**Equus caballus EXOC2 – exocyst complex component 2**

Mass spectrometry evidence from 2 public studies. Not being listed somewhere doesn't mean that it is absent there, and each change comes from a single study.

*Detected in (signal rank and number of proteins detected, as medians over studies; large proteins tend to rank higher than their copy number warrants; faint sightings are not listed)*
right atrium; no. 1500 of 4800 (1 study)
left ventricle; no. 1700 of 4500 (1 study)
left atrium; no. 1700 of 4500 (1 study)
right ventricle; no. 1700 of 4600 (1 study)
common digital extensor tendon; no. 2400 of 3800 (1 study)
deep digital flexor tendon; no. 2400 of 3900 (1 study)
superficial digital flexor tendon; no. 2700 of 4600 (1 study)